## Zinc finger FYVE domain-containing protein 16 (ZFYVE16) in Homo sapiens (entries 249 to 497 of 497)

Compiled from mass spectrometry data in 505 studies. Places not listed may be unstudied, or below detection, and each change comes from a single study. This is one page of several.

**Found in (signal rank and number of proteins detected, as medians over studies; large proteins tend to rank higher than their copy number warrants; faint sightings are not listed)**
  KYSE-270 cells | #4500 of 8300 (1 study)
  LM3 cells | #3600 of 5300 (1 study)
  U2OS cells | #4300 of 7500 (8 studies, middle half 3500 to 4500)
  KBM-7 cells | #4300 of 7500 (1 study)
  colon organoids | #4300 of 7500 (1 study)
  HaCaT cells | #4600 of 8400 (3 studies, 2300 to 5200)
  DLD-1 cells | #4700 of 8900 (3 studies, 4600 to 4800)
  VL-17A cells | #3900 of 6100 (1 study)
  cultured adipocytes | #3900 of 6000 (1 study)
  U-87 MG cells | #4500 of 7900 (2 studies, 4000 to 4900)
  Calu-3 cells (Homo sapiens with Severe acute respiratory syndrome coronavirus 2) | #4400 of 7400 (3 studies, 2700 to 4600)
  induced pluripotent stem cells | #4500 of 8000 (7 studies, 860 to 6000)
  articular chondrocytes | #4300 of 7200 (1 study)
  iPSC-derived astrocytes | #4300 of 6900 (2 studies, 4100 to 4400)
  KM12C cells | #4200 of 6800 (1 study)
  Jurkat cells | #4600 of 7700 (5 studies, 1600 to 5800)
  LPS141 cells | #4200 of 6600 (1 study)
  esophagus | #4000 of 6000 (1 study)
  iPSC-derived endothelial cells | #4300 of 6700 (1 study)
  MM.1S cells | #4400 of 7000 (3 studies, 1700 to 4700)
  prostate cancer organoids | #4500 of 7100 (1 study)
  cultured cancer cells | #4800 of 8300 (1 study)
  iPSC-derived astrocytes (Homo sapiens with JC polyomavirus) | #4600 of 7600 (1 study)
  KCNR cells | #5000 of 8700 (1 study)
  left ventricle | #4400 of 6700 (2 studies, 3900 to 4900)
  VCaP cells | #4500 of 7100 (1 study)
  Merkel cell carcinoma xenograft tumor (Homo sapiens with Mus musculus) | #5600 of 11000 (1 study)
  PC-3 cells | #4900 of 8300 (2 studies, 4400 to 5500)
  intestinal organoid monolayers (Homo sapiens with microbial community) | #4300 of 6300 (1 study)
  Calu-3 cells | #4700 of 7400 (2 studies, 4600 to 4700)
  liver endothelial cells | #5000 of 8400 (1 study)
  medulloblastoma | #4800 of 7700 (2 studies, 4300 to 5300)
  colorectal tumor | #5400 of 10000 (1 study)
  HUVEC | #5100 of 8500 (3 studies, 4300 to 5300)
  MAST109 cells | #5100 of 8700 (1 study)
  PSN1 cells | #5200 of 8900 (1 study)
  cardiac organoids | #4500 of 6600 (1 study)
  Mast97 cells | #5200 of 8700 (1 study)
  gastric cancer cell lines | #4800 of 7500 (1 study)
  iPSC-derived cardiomyocytes | #5200 of 8800 (2 studies, 3800 to 6500)
  cardiac endothelial cells | #5100 of 8400 (1 study)
  aortic endothelial cells | #5200 of 8600 (1 study)
  brain endothelial cells | #5200 of 8500 (1 study)
  kidney endothelial cells | #5200 of 8500 (1 study)
  pancreatic islets | #4700 of 6900 (1 study)
  MCF10A cells | #4900 of 7400 (3 studies, 3300 to 5400)
  organotypic epidermis | #4600 of 6700 (1 study)
  lung endothelial cells | #5200 of 8500 (1 study)
  KM12SM cells | #4600 of 6700 (1 study)
  CD34+ hematopoietic stem/progenitor cells | #4800 of 7000 (1 study)
  endothelial colony forming cells | #5200 of 8300 (1 study)
  Huh7 cells (Homo sapiens with MERS coronavirus) | #4700 of 6900 (1 study)
  colon goblet cells | #4700 of 6800 (1 study)
  liver sinusoidal endothelial cells | #4700 of 6800 (1 study)
  iPSC-derived cardiac cells | #4800 of 6800 (1 study)
  blood outgrowth endothelial cells | #5300 of 8300 (1 study)
  medulloblastoma tumor | #5400 of 8300 (1 study)
  SK-N-BE(2) cells | #5200 of 7600 (1 study)
  NCI-H660 cells | #5900 of 9500 (1 study)
  LS1034 cells | #5400 of 7900 (1 study)
  ovarian tumor | #5900 of 8900 (1 study)
  iPSC-derived dopaminergic neurons | #5800 of 8800 (1 study)
  prefrontal cortex | #5900 of 8500 (1 study)

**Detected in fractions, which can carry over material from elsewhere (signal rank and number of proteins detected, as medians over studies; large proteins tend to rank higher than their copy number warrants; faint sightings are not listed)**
  fibroblasts, cytosol (Homo sapiens with Murine respirovirus) | #500 of 5900 (1 study)
  fibroblasts, cytosol | #530 of 6100 (1 study)
  Huh7 cells, cytoplasm | #1200 of 5700 (1 study)
  fibroblasts, organelles (Homo sapiens with Murine respirovirus) | #1900 of 6700 (1 study)
  fibroblasts, organelles | #1900 of 6700 (1 study)

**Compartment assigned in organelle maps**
  cytosol | U2OS cells, Flp-In 293 cells, SGBS adipocytes, SGBS preadipocytes, CFBE41o- cells, A549 cells

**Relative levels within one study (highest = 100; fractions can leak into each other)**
  skin cancer cell lines 100, urinary tract cancer cells 87, endometrium cancer cell lines 83, soft tissue cancer cell lines 80, down to haematopoietic and lymphoid cancer cell lines 39
  CAL-51 cells 100, BT-20 cells 91, HCC1419 cells 91, MCF7 cells 82, down to MDA-MB-157 cells 57
  foreskin fibroblasts 100, embryoid bodies 75, induced pluripotent stem cells 57
  RKO cells 100, HT-29 cells 67, induced pluripotent stem cells 48
  SK-MEL-3 cells 100, G-361 cells 95, SK-MEL-1 cells 36, SH-4 cells 21, down to RPMI-7951 cells 12
  HEK293T cells 100, CAL-33 cells 98, SK-N-AS cells 79, Jurkat cells 42
  SK-MEL-2 cells 100, LPS141 cells 73, NCI-H2030 cells 71, BLM cells 58, down to Jurkat cells 23
  PANC-1 cells 100, MIA PaCa-2 cells 90, HPAC cells 56, Panc 10.05 cells 43, down to AsPC-1 cells 30
  fractions of neural stem cells: cytosol 100, whole 82, nucleus 36
  fractions of HEK293T cells: whole 100, microsomes 60, REEP5-positive ER membrane vesicles 30
  fractions of HEK293T cells: SEC61b-positive ER membrane vesicles 100, whole 51, microsomes 38

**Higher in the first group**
  TGS1 knockdown vs control shRNA [human acute myeloid leukaemia cells]: 2× (n=3)
  EBV infection (2 days) vs uninfected [primary B cells isolated from human peripheral blood and cultured]: 1.3× (n=3)
  SARS-CoV-2 infection (24 h) vs mock [human Calu-3 cells]: 1.3× (n=3)
  embryoid bodies vs iPSCs [embryoid bodies differentiated from human hi12 iPSCs vs human hi12 induced pluripotent stem cells]: 1.3× (n=3)
  embryoid body differentiation vs undifferentiated stem cells [embryoid bodies differentiated from human HS980 embryonic stem cells vs human HS980 embryonic stem cells]: 1.5× (n=3)
  TSPAN3 overexpression vs CD63 overexpression [extracellular vesicles from human HEK-293T cells]: 1.7× (n=3)
  LYSET knockout vs wild type [lysosomes purified from human HEK293T cells]: 2.1× (n=3)
  Ngn2-induced neurons (18 days) vs hiPSCs [human hiPSC-derived Ngn2-induced neurons vs human hiPSCs]: 1.9× (n=2)
  day 1 vs day 0 of neuronal differentiation [H9 human embryonic stem cells differentiating into induced neurons by NGN2 induction]: 1.9× (n=2)
  day 2 vs day 0 of neuronal differentiation [H9 human embryonic stem cells differentiating into induced neurons by NGN2 induction]: 1.8× (n=2)
  day 4 vs day 0 of neuronal differentiation [H9 human embryonic stem cells differentiating into induced neurons by NGN2 induction]: 2.3× (n=2)
  day 6 vs day 0 of neuronal differentiation [H9 human embryonic stem cells differentiating into induced neurons by NGN2 induction]: 2.8× (n=2); this study has 3 more such comparisons
  day 60 vs day 5 of maturation, wild type [human iPSC-derived cardiomyocytes]: 9× (n=3)
  day 17 of differentiation vs day 0 [human induced pluripotent stem cells differentiated into keratinocytes in culture]: 1.9× (n=5)
  day 28 of neuronal differentiation vs undifferentiated iPSCs [human KOLF2.1J iPSCs differentiated into neurons in culture]: 1.5× (n=5)
  day 13 of differentiation vs day 0 iPSCs [human Ff-I01 iPSCs differentiated into hepatocyte-like cells in 2D culture]: 1.4× (n=3)
  day 17 of differentiation vs day 0 iPSCs [human Ff-I01 iPSCs differentiated into hepatocyte-like cells in 2D culture]: 1.8× (n=2)
  day 21 of differentiation vs day 0 iPSCs [human Ff-I01 iPSCs differentiated into hepatocyte-like cells in 2D culture]: 2× (n=3)
  CTL019 CAR-T cells (3 days) vs no CAR-T cells, non-targeting control [human JeKo-1 mantle cell lymphoma cells with CRISPR activation]: 4.4× (n=3)
  CDS2 knockout vs control sgRNA [human K562 leukemia cells]: 1.5× (n=4)
  ATP6V1E1 knockdown vs non-targeting control [lysosomes isolated by Lyso-IP from human K562 CRISPRi cells (total lysosomal extract)]: 1.7× (n=3)
  differentiation day 4 (96 h) vs proliferating myoblasts (day -1) [immortalized human KM155C25 skeletal muscle satellite cells]: 1.3× (n=3)
  hepatocellular carcinoma tumor vs adjacent non-tumor tissue [liver tissue from patients with hepatocellular carcinoma]: 1.9× (n=124)
  co-culture with neural progenitor cells vs spheroids alone [human MCF-7 breast cancer cells FACS-sorted from 3D spheroids]: 1.4× (n=4)
  CAF-induced MDSC vs immature dendritic cells [monocyte-derived myeloid cells from healthy human blood donors]: 2.4× (n=3)
  palbociclib alone (enlarged) vs palbociclib plus Torin1 for 6 days [human RPE1 cells arrested in G1 with palbociclib]: 1.4× (n=3)
  8 days vs 0 min of differentiation [human pluripotent stem cells differentiating into cerebral organoids]: 1.3× (n=4)
  2% DMSO vs N2B27 medium without DMSO [human naive pluripotent stem cells differentiated in 2D culture toward trophectoderm]: 1.6×
  prostratin vs untreated [human U1 promonocytic cells latently infected with HIV-1]: 1.5× (n=3)
  DON plus prostratin vs untreated [human U1 promonocytic cells latently infected with HIV-1]: 1.4× (n=3)
  TBXT-inhibiting DARPin D4 vs control DARPin E3_5, both with non-targeting sgRNA [human UM-Chor1 chordoma cells expressing Cas9]: 2.1× (n=3)
  TBXT-inhibiting DARPin D4 vs control DARPin E3_5, both with IGFBP3 knockout [human UM-Chor1 chordoma cells expressing Cas9]: 2.2× (n=3)

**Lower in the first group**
  22Rv1 prostate cancer cells vs benign RWPE-1 cells, both in MEM [human 22Rv1 prostate cancer cells vs human RWPE-1 benign prostate epithelial cells]: 2× (n=3)
  tubercidin vs DMSO, SARS-CoV-2 infected [human A549-ACE2 cells]: 1.5× (n=4)
  HIV-1 and SARS-CoV-2 co-infection vs mock [primary human brain astrocytes cultured from healthy cortical tissue]: 1.5× (n=3)
  prototypic OROV BeAn infection vs mock [brain organoids derived from human induced pluripotent stem cells]: 3.5× (n=3)
  novel reassortant OROV infection vs mock [brain organoids derived from human induced pluripotent stem cells]: 4.1× (n=3)
  cortical organoids (IDMA medium) vs undifferentiated iPSCs [10-week cortical organoids differentiated from human induced pluripotent stem cells vs human induced pluripotent stem cells (UCLiOO017-A-1 line)]: quantified only in iPSC (n=3)
  Torin vs DMSO [cultured human cells (FamC set)]: 1.4× (n=4)
  doxycycline-induced EWSR1-FLI1 knockdown vs untreated [human EW-1 Ewing sarcoma cells with doxycycline-inducible EWSR1-FLI1 shRNA]: 1.6× (n=3)
  doxycycline-induced EWSR1-FLI1 knockdown vs untreated [human EW-7 Ewing sarcoma cells with doxycycline-inducible EWSR1-FLI1 shRNA]: 1.6× (n=3)
  invasive carcinoma vs FOXJ1-negative epithelium [laser-microdissected epithelial cells from human fallopian tube lesions and high-grade serous carcinoma]: 2.4× (n=6)
  CB039 (24 h) vs DMSO [human HCT-116 colon cancer cells]: 1.9× (n=4)
  hypoxia (1% O2, 1 week) vs normoxia (21% O2) [human HEK293 wild-type cells]: 1.9× (n=3)
  MERS-CoV infection (24 h) vs mock [human Huh7 hepatoma cells]: 1.4× (n=3)
  DMAG-17 (3 days) vs untreated [proliferative early-passage human IMR90 lung fibroblasts]: 1.5× (n=3)
  iPSC 201B7 vs parental dermal fibroblasts [human induced pluripotent stem cells 201B7 vs human dermal fibroblasts HDF1388 in culture]: 1.6× (n=3)
  day 7 of differentiation vs day 0 iPSCs [human Ff-I01 iPSCs differentiated into hepatocyte-like cells in 2D culture]: 1.6× (n=3)
  chronic BRAF-inhibitor resistant vs parental, both DMSO-treated [human K029A melanoma cells]: 3.4× (n=3)
  day 15 of differentiation vs day 0, wild type [human LUHMES cells differentiated towards neurons in culture]: 1.8× (n=3)
  STARD7 shRNA knockdown vs control shRNA [human MCF7 breast cancer cells]: 1.7× (n=3)
  palbociclib (7 days) vs DMSO [serum-free culture medium of human MDA-MB-231 breast cancer cells]: 1.5× (n=3)
  doxycycline-induced EWSR1-FLI1 knockdown vs untreated [human MHH-ES-1 Ewing sarcoma cells with doxycycline-inducible EWSR1-FLI1 shRNA]: 1.8× (n=3)
  day 10 vs day 1 of differentiation, with IGF1 [primary human myotubes differentiated in culture from skeletal muscle myoblasts in serum-free medium]: 1.6× (n=4)
  PC3 prostate cancer cells vs benign RWPE-1 cells, both in MEM [human PC3 prostate cancer cells vs human RWPE-1 benign prostate epithelial cells]: 2× (n=3)
  day 18 vs day 0 of neuronal induction, 2D culture [human ReNcell neural stem cells differentiated into neurons]: 1.3× (n=2)
  day 18 vs day 0 of neuronal induction, 3D culture [human ReNcell neural stem cells differentiated into neurons]: 1.4× (n=2)
  KSFM vs MEM culture medium in RWPE-1 cells [human RWPE-1 benign prostate epithelial cells]: 1.8× (n=3)
  retinoic acid then retinoic acid plus TPA in 10% FBS for 6 days vs undifferentiated [human SH-SY5Y neuroblastoma cells]: 2.5× (n=3)
  hypoxia vs normoxia, both at pH 6.4 [human SW1222 colorectal cancer cells]: 1.9× (n=3)
  acidic pH 6.4 vs pH 7.4, both in hypoxia [human SW1222 colorectal cancer cells]: 1.7× (n=3)
  day 60 vs day 40 [intact dorsal forebrain-enriched telencephalic organoids grown from human H9 embryonic stem cells]: 1.5× (n=3)

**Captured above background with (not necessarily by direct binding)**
  FLAG-RSK3 pull-down vs empty FLAG vector pull-down [anti-FLAG pull-downs from human 293GP cells]: quantified only in FLAG-RSK3 (n=3)
  mycBirA*-Rab25 vs mycBirA* alone [streptavidin pull-downs from human A2780 ovarian cancer cells expressing mycBirA*]: quantified only in Rab25 (n=4)
  TurboID-KCNK3 pull-down vs YFP or empty-vector control [streptavidin pull-downs of biotinylated proteins from human cells expressing TurboID constructs]: quantified only in TurboID-KCNK3 (n=4)
  Kir2.1 wild-type BioID vs transmembrane control BioID [BirA*-FLAG bait BioID streptavidin pull-downs from human Flp-In T-REx 293 cells]: 3.9× (n=3)
  Kir2.1 Δ314-315 mutant BioID vs transmembrane control BioID [BirA*-FLAG bait BioID streptavidin pull-downs from human Flp-In T-REx 293 cells]: 6.8× (n=3)
  PP1alpha pull-down vs GFP alone [Strep-Tactin pull-downs from human HEK293 Flp-In T-REx cells stably expressing Strep-HA tagged bait proteins]: quantified only in PP1alpha bait (n=3)
  RNPS1 C-terminal deletion-TurboID vs NLS-TurboID control [streptavidin pull-downs of biotinylated proteins from human HEK293 Flp-In T-REx cells expressing FLAG-TurboID constructs]: 8.8× (n=4)
  RNPS1 RRM-TurboID vs NLS-TurboID control [streptavidin pull-downs of biotinylated proteins from human HEK293 Flp-In T-REx cells expressing FLAG-TurboID constructs]: 9.1× (n=4)
  TurboID-CFTR WT pull-down vs non-transfected cells [streptavidin pull-downs of biotinylated proteins from human HEK293 cells]: quantified only in TurboID-CFTR WT (n=4)
  TurboID-SCAPER pull-down vs untagged cells, both with combretastatin A4 [streptavidin pull-downs of biotinylated proteins from human Flp-In T-REx HEK293 cells]: 3.8× (n=2)
  DOR-APEX2 pull-down vs cytoplasmic GFP-APEX2 pull-down, both with non-targeting siRNA [streptavidin pull-downs of APEX2-biotinylated proteins from human HEK293 Flp-In cells]: 2.8× (n=3)
  HA-miniTurboID-DPP9 pull-down vs DPP9 knockout cells without bait [streptavidin pull-downs of biotinylated proteins from human HEK293 DPP9 knockout Flp-In T-REx cells]: quantified only in mTB-DPP9 bait (n=3)
  TurboID-TMEM192 vs cytosolic TurboID-NES, both after starvation and replenishment [streptavidin pull-downs of biotinylated proteins from human Flp-In T-REx 293 cells expressing TurboID fusions]: 7× (n=3)
  BirA*-LSD1 pull-down vs BirA*-NLS [streptavidin pull-downs from human HEK293T cells transiently expressing BirA* fusion proteins]: 5.1× (n=3)
  HDAC1-BirA* pull-down vs BirA*-NLS [streptavidin pull-downs from human HEK293T cells transiently expressing BirA* fusion proteins]: 3.8× (n=3)
  BirA*-CoREST1 pull-down vs BirA*-NLS [streptavidin pull-downs from human HEK293T cells transiently expressing BirA* fusion proteins]: 2.5× (n=3)
  BirA*-PHF21A pull-down vs BirA*-NLS [streptavidin pull-downs from human HEK293T cells transiently expressing BirA* fusion proteins]: 3.7× (n=3)
  APEX2-SEC13 vs APEX2 alone, in parental cells [human 293T cells expressing APEX2 alone or APEX2-tagged ER exit site components]: quantified only in PAR SEC13 (n=4)
  APEX2-SEC13 vs APEX2 alone, in TECPR2 mutant cells [human 293T cells expressing APEX2 alone or APEX2-tagged ER exit site components]: quantified only in MUT SEC13 (n=4)
  miniTurbo-CSNK1G1 (30 min biotin) vs miniTurbo-V5 alone (60 min biotin) [streptavidin pull-downs from human HEK293T cells]: quantified only in CK1γ1 bait (n=3)
  miniTurbo-CSNK1G2 (30 min biotin) vs miniTurbo-V5 alone (60 min biotin) [streptavidin pull-downs from human HEK293T cells]: quantified only in CK1γ2 bait (n=3)
  miniTurbo-CSNK1G3 (30 min biotin) vs miniTurbo-V5 alone (60 min biotin) [streptavidin pull-downs from human HEK293T cells]: quantified only in CK1γ3 bait (n=3)
  APEX2-HspB2 with equimolar HspB3 vs APEX2-NLS control [streptavidin pull-downs of biotinylated proteins from human HEK293T cells]: 2.9× (n=2)
  TurboID-FOXN4 pull-down vs TurboID alone [streptavidin pull-downs from human 293T cells expressing TurboID]: 7.4× (n=3)
  endosome APEX2 (2xFYVE) vs cytosolic APEX2 (NES) [streptavidin pull-downs of APEX2-biotinylated proteins from human HEK293T cells]: 2.8× (n=3)
  VPS72 antibody IP vs GFP antibody IP [native mononucleosome chromatin immunoprecipitates from human HEK293T cells]: quantified only in VPS72 IP (n=2)
  p53 pull-down vs IgG control, in starvation medium [anti-p53 (DO1) RIME pull-downs from nuclei of human HepG2 cells]: 78× (n=3)
  IFNAR1-TurboID vs Lyn11-GFP-TurboID, no IFN-α2 [streptavidin pull-downs of biotinylated proteins from human MRC-5/hTERT lung fibroblasts expressing TurboID fusions]: 5.6× (n=2)
  IFNAR1-TurboID vs Lyn11-GFP-TurboID, both with IFN-α2 for 20 min [streptavidin pull-downs of biotinylated proteins from human MRC-5/hTERT lung fibroblasts expressing TurboID fusions]: 3× (n=3)
  IFNAR1-TurboID vs Lyn11-GFP-TurboID, both with IFN-α2 for 60 min [streptavidin pull-downs of biotinylated proteins from human MRC-5/hTERT lung fibroblasts expressing TurboID fusions]: 4.7× (n=3)
  TurboID-CSN5 with biotin vs without biotin [streptavidin pull-downs from human RPMI8226 cells expressing TurboID-CSN5]: 8× (n=3)
  APEX2-CCNF biotinylation with biotin-phenol vs without biotin-phenol [streptavidin pull-downs from human SH-SY5Y cells stably expressing myc-APEX2-CCNF]: quantified only in with biotin-phenol (n=3)

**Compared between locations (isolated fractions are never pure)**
  fibroblasts vs iPSCs [Homo sapiens]: 1.8× higher (n=3)
  foreskin fibroblasts vs H9 embryonic stem cells [Homo sapiens]: 1.7× higher (n=3)
  foreskin fibroblasts vs HS980 embryonic stem cells [Homo sapiens]: 1.5× higher (n=3)
  microsomes vs cell lysate [human HEK293T cells expressing cleavable epitope-tagged REEP5]: 1.7× lower (n=3)
  hepatic stellate cells vs hepatocytes [Homo sapiens]: quantified only in Stellate cells (n=3)
  HT-29 cells vs iPSCs [Homo sapiens]: 1.4× higher (n=3)
  nucleus vs whole cell input [human neural stem cells]: 2.2× lower (n=4)
  nucleus vs cytosol [human neural stem cells]: 2.8× lower (n=4)
  RKO cells vs iPSCs [Homo sapiens]: 2.1× higher (n=3)

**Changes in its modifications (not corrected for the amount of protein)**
  K1147 ubiquitination (GlyGly-Lys) (Q7Z3T8): SARS-CoV-2 infection (24 h) vs mock [human A549-ACE2 cells]: quantified only in SARS-CoV-2 24 h (n=4)
  K806 ubiquitylation (GlyGly on lysine) (Q7Z3T8): atrial fibrillation vs sinus rhythm [left atrial appendage tissue of patients undergoing cardiac valve surgery]: 2.1× higher (n=3)
  S142 phosphorylation (Q7Z3T8): 10% serum (10 min) vs untreated [human cardiac myocytes (HCM) in culture]: 2.8× lower (n=4)
  S305 phosphorylation (Q7Z3T8): Salmonella infection (30 min) vs uninfected [human HCT116 cells]: 1.8× higher (n=3)
  S330 phosphorylation (Q7Z3T8): 10% serum (10 min) vs untreated [human ML-1 cells]: 4.2× higher (n=4)
  S635 phosphorylation (Q7Z3T8): 10% serum (10 min) vs untreated [human cardiac myocytes (HCM) in culture]: 1.8× lower (n=4)
  S635 phosphorylation (Q7Z3T8): 10% serum (10 min) vs untreated [human DLD-1 cells]: 18× lower (n=4)
  S635 phosphorylation (Q7Z3T8): 10% serum (10 min) vs untreated [human ML-1 cells]: 2.7× higher (n=4)
  S637 phosphorylation (Q7Z3T8): 10% serum (10 min) vs untreated [human cardiac myocytes (HCM) in culture]: 1.9× higher (n=4)
  S654 phosphorylation (Q7Z3T8): 10% serum (10 min) vs untreated [human cardiac myocytes (HCM) in culture]: 5.5× higher (n=4)
  S654 phosphorylation (Q7Z3T8): 10% serum (10 min) vs untreated [human ML-1 cells]: 91× higher (n=4)
  S815 phosphorylation (Q7Z3T8): 30 min anti-IgM stimulation vs unstimulated, both with DMSO solvent [human BL-2 Burkitt lymphoma cells]: 2.6× higher (n=2)
  S815 phosphorylation (Q7Z3T8): 10% serum (10 min) vs untreated [human DLD-1 cells]: 1.8× higher (n=4)
  S815 phosphorylation (Q7Z3T8): 10% serum (10 min) vs untreated [human HaCaT cells]: 1.8× higher (n=4)
  S815 phosphorylation (Q7Z3T8): 10% serum (10 min) vs untreated [human ML-1 cells]: 1.6× higher (n=4)
  S845 phosphorylation (Q7Z3T8): 10% serum (10 min) vs untreated [human cardiac myocytes (HCM) in culture]: 2.5× higher (n=4)
  S845 phosphorylation (Q7Z3T8): 10% serum (10 min) vs untreated [human DLD-1 cells]: 4.1× higher (n=4)
  S845 phosphorylation (Q7Z3T8): 10% serum (10 min) vs untreated [human HaCaT cells]: 2.8× higher (n=4)
  S845 phosphorylation (Q7Z3T8): 10% serum (10 min) vs untreated [human ML-1 cells]: 2.6× higher (n=4)
  S896 phosphorylation (Q7Z3T8): 10% serum (10 min) vs untreated [human BT-474 cells]: 3.6× higher (n=4)
  S896 phosphorylation (Q7Z3T8): 10% serum (10 min) vs untreated [human cardiac myocytes (HCM) in culture]: 2.1× higher (n=4)
  S896 phosphorylation (Q7Z3T8): 10% serum (10 min) vs untreated [human DLD-1 cells]: 2.6× higher (n=4)
  S896 phosphorylation (Q7Z3T8): 10% serum (10 min) vs untreated [human HaCaT cells]: 5.5× higher (n=4)
  S896 phosphorylation (Q7Z3T8): 10% serum (10 min) vs untreated [human HepG2 cells]: 2.6× higher (n=4)
  S896 phosphorylation (Q7Z3T8): 10% serum (10 min) vs untreated [human MIA PaCa-2 cells]: 2.4× higher (n=4)
  S896 phosphorylation (Q7Z3T8): 10% serum (10 min) vs untreated [human ML-1 cells]: 2.1× higher (n=4)
  S896 phosphorylation (Q7Z3T8): LB-100 (4 µM, 12 h) vs untreated [human SW-480 colorectal adenocarcinoma cells]: 2.4× higher (n=4)
  S903 phosphorylation (Q7Z3T8): 10% serum (10 min) vs untreated [human ML-1 cells]: 37× higher (n=4)
  S903 phosphorylation (Q7Z3T8): cisplatin for 24 h vs untreated, V5 control cells [human OVCAR5 ovarian cancer cells]: quantified only in V5 cisplatin 24h (n=4)
  S903 phosphorylation (Q7Z3T8): cisplatin for 24 h vs untreated, V5-CT45 cells [human OVCAR5 ovarian cancer cells]: quantified only in CT45 cisplatin 24h (n=4)
  S939 phosphorylation (Q7Z3T8): SARS-CoV-2 infection (24 h) vs mock [human A549-ACE2 cells]: 1.9× higher (n=3)
  S939 phosphorylation (Q7Z3T8): RICTOR shRNA vs scrambled shRNA, both after ionizing irradiation [human ACHN kidney cancer cells with RICTOR shRNA vs human ACHN kidney cancer cells with scrambled shRNA]: 5.7× higher (n=4)
  S939 phosphorylation (Q7Z3T8): 30 min anti-IgM stimulation vs unstimulated, both with DMSO solvent [human BL-2 Burkitt lymphoma cells]: 2.4× higher (n=2)
  S939 phosphorylation (Q7Z3T8): 10% serum (10 min) vs untreated [human BT-474 cells]: 1.9× higher (n=4)
  S939 phosphorylation (Q7Z3T8): 10% serum (10 min) vs untreated [human cardiac myocytes (HCM) in culture]: 11× higher (n=4)
  S939 phosphorylation (Q7Z3T8): 10% serum (10 min) vs untreated [human DLD-1 cells]: 3.6× higher (n=4)
  S939 phosphorylation (Q7Z3T8): 10% serum (10 min) vs untreated [human HaCaT cells]: 3.5× higher (n=4)
  S939 phosphorylation (Q7Z3T8): Salmonella infection (30 min) vs uninfected [human HCT116 cells]: 3.7× higher (n=3)
  S939 phosphorylation (Q7Z3T8): Salmonella infection (2 h) vs uninfected [human HCT116 cells]: 2× higher (n=3)
  S939 phosphorylation (Q7Z3T8): Salmonella infection for 2 h vs 30 min [human HCT116 cells]: 1.9× lower (n=3)
  S939 phosphorylation (Q7Z3T8): 10% serum (10 min) vs untreated [human HepG2 cells]: 4.2× higher (n=4)
  S939 phosphorylation (Q7Z3T8): MRTX1257 (24 h) vs DMSO [human MIA PaCa-2 pancreatic cancer cells]: 2.2× lower (n=4)
  S939 phosphorylation (Q7Z3T8): 10% serum (10 min) vs untreated [human MIA PaCa-2 cells]: 2.1× higher (n=4)
  S939 phosphorylation (Q7Z3T8): 10% serum (10 min) vs untreated [human ML-1 cells]: 3.8× higher (n=4)
  S939 phosphorylation (Q7Z3T8): DYRK1B-SFB overexpression (doxycycline, 36 h) vs DYRK1B control line [human RPE1 epithelial cells]: 1.4× lower (n=2)
  S939 phosphorylation (Q7Z3T8): SCF (8 min) vs untreated [human skin-derived mast cells cultured from skin]: quantified only in SCF 8 min (n=3)
  S939 phosphorylation (Q7Z3T8): SCF (30 min) vs untreated [human skin-derived mast cells cultured from skin]: quantified only in SCF 30 min (n=3)
  S939 phosphorylation (Q7Z3T8): SCF (8 min) vs untreated [human skin-derived mast cells cultured from foreskin tissue]: quantified only in SCF 8 min (n=3)
  S939 phosphorylation (Q7Z3T8): SCF (30 min) vs untreated [human skin-derived mast cells cultured from foreskin tissue]: quantified only in SCF 30 min (n=3)
  S939 phosphorylation (Q7Z3T8): lipid-tethered Siglec-9 glycopolypeptide vs vehicle, both with LPS for 5 min [CMAS knockout THP-1 macrophages stimulated with LPS]: 1.9× higher (n=3)
  S946 phosphorylation (Q7Z3T8): 10% serum (10 min) vs untreated [human BT-474 cells]: 2.9× higher (n=4)
  S946 phosphorylation (Q7Z3T8): 10% serum (10 min) vs untreated [human cardiac myocytes (HCM) in culture]: 3.2× higher (n=4)
  S946 phosphorylation (Q7Z3T8): 10% serum (10 min) vs untreated [human DLD-1 cells]: 4.2× higher (n=4)
  S946 phosphorylation (Q7Z3T8): 10% serum (10 min) vs untreated [human HaCaT cells]: 4.8× higher (n=4)
  S946 phosphorylation (Q7Z3T8): 10% serum (10 min) vs untreated [human HepG2 cells]: 1.6× higher (n=4)
  S946 phosphorylation (Q7Z3T8): activation for 18 h vs unstimulated [human Jurkat T cells]: 2.4× lower (n=3)
  S946 phosphorylation (Q7Z3T8): MRTX1257 (24 h) vs DMSO [human MIA PaCa-2 pancreatic cancer cells]: 1.6× higher (n=4)
  S946 phosphorylation (Q7Z3T8): 10% serum (10 min) vs untreated [human MIA PaCa-2 cells]: 1.6× higher (n=4)
  S946 phosphorylation (Q7Z3T8): 10% serum (10 min) vs untreated [human ML-1 cells]: 4.5× higher (n=4)
  S946 phosphorylation (Q7Z3T8): DYRK1B-SFB overexpression (doxycycline, 36 h) vs DYRK1B control line [human RPE1 epithelial cells]: 1.3× higher (n=2)
  S946 phosphorylation (Q7Z3T8): SCF (8 min) vs untreated [human skin-derived mast cells cultured from skin]: 5.4× higher (n=3)
  S946 phosphorylation (Q7Z3T8): SCF (30 min) vs untreated [human skin-derived mast cells cultured from skin]: 4.8× higher (n=3)
  S946 phosphorylation (Q7Z3T8): SCF (8 min) vs untreated [human skin-derived mast cells cultured from foreskin tissue]: 5.4× higher (n=3)
  S946 phosphorylation (Q7Z3T8): SCF (30 min) vs untreated [human skin-derived mast cells cultured from foreskin tissue]: 4.8× higher (n=3)
  S946 phosphorylation (Q7Z3T8): trametinib (1 µM, 2 h) vs DMSO [human WM239a melanoma cells stably expressing BRAF V600E]: 4.8× lower (n=4)
  T140 phosphorylation (Q7Z3T8): 10% serum (10 min) vs untreated [human DLD-1 cells]: 2.6× lower (n=4)